**Danio rerio cdk11b cyclin-dependent kinase**

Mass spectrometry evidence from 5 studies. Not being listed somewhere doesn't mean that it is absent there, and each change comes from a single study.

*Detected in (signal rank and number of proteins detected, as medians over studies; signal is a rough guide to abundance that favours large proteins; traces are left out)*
- sperm | #1300 of 4700 (1 study)
- embryo | #1900 of 7700 (1 study)
- PAC2 cells | #1800 of 6400 (1 study)
- larva | #2800 of 6000 (1 study)
- larval trunk | #3600 of 6800 (1 study)

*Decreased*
- day 28 (late stationary phase) vs day 4 (early exponential phase) — zebrafish PAC2 embryonic cell line cultured cells — 1.7-fold (n=3)